## Actin-related protein 2/3 complex subunit 2-B (arpc2-b), Xenopus laevis

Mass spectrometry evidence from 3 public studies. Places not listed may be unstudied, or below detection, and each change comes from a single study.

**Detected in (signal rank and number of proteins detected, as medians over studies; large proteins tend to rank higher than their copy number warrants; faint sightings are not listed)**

oocytes  rank 2500 of 5100 (1 study)

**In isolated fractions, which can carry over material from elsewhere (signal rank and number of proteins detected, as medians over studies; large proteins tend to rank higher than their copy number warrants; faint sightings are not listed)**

egg extract, chromatin  rank 100 of 460 (1 study)

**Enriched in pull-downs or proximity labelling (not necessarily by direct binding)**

anti-IgG, anti-DCC and anti-Nrp1 immunoprecipitates from brains of Xenopus laevis embryos | Nrp1 pull-down vs IgG control pull-down | quantified only in Nrp1 IP (n=2)